== Danio rerio ppp1r2 – Protein phosphatase 1, regulatory (inhibitor) subunit 2 ==

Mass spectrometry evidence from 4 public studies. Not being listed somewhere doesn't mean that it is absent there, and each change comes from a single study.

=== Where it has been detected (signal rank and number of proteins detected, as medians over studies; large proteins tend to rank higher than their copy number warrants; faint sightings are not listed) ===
larval trunk	#1600 of 5700 (1 study)
embryo	#1600 of 3800 (1 study)
ventricle	#2300 of 5000 (1 study)
atrium	#2500 of 5300 (1 study)
liver	#3300 of 5200 (1 study)